Title: Metabolite changes in Plasmodium falciparum 3D7-infected red blood cells after MMV1900328 treatment

Magnetically purified red blood cells infected with trophozoite-stage Plasmodium falciparum 3D7 were exposed for 2.5 hours to the antimalarial candidate MMV1900328 at ten times its IC50 and compared with untreated infected cells. Polar metabolites were extracted in cold methanol and analysed by reversed-phase UHPLC-MS in negative ionisation mode. Both parasite and host red-cell metabolites contribute to the measurements.

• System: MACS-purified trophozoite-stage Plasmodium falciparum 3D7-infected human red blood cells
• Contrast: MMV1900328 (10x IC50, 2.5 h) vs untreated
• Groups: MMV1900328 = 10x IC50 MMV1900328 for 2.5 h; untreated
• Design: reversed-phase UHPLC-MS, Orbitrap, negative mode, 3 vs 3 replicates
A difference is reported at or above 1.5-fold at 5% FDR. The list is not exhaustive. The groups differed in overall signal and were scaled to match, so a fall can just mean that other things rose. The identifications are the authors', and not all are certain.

Of 170 compounds compared, none was higher and 5 lower in “MMV1900328” than in “untreated”.

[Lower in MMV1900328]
Metabolite	Fold change	Consistent replicates
Ile-Asp-Ser	4.7-fold	3/3
Pro-Thr-Thr	4.6-fold	3/3
Asp-Leu-His	4.3-fold	3/3
Asp-Leu-Ser	3.6-fold	3/3
Pro-Asp	1.9-fold	3/3

The decreases that pass the test are all short peptides, among them Pro-Thr-Thr, Asp-Leu-His and Asp-Leu-Ser, which correspond to sequences in human haemoglobin that the parasite breaks down in its food vacuole. Their fall suggests that haemoglobin digestion slows soon after treatment. Another compound tested alongside lowers the same peptides to a lesser degree.